Title: Nsmaf Neutral sphingomyelinase activation associated factor, Rattus norvegicus

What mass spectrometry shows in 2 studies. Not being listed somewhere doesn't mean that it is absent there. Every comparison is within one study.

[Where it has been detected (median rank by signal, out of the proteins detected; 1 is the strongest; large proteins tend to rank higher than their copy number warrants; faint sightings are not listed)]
INS-1E cells	rank 6000 of 10000 (1 study)

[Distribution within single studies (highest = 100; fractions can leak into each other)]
fractions of INS-1E cells: cytoplasm 100, whole 39

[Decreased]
iE-DAP (24 h) vs untreated — rat alveolar macrophage NR8383 cells — 1.6-fold (n=4)

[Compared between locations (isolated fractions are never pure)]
cytoplasm vs total lysate — Rattus norvegicus INS-1E cells — 2-fold higher (n=3)